## Glycine max LOC100796232 (RNA helicase)

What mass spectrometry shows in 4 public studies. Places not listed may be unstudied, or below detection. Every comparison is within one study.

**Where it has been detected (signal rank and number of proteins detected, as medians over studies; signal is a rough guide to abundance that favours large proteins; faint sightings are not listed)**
- radicle | rank 400 of 3100 (1 study)
- root | rank 590 of 5500 (1 study)
- alternative protein food | rank 760 of 4300 (1 study)
- tofu | rank 760 of 1300 (1 study)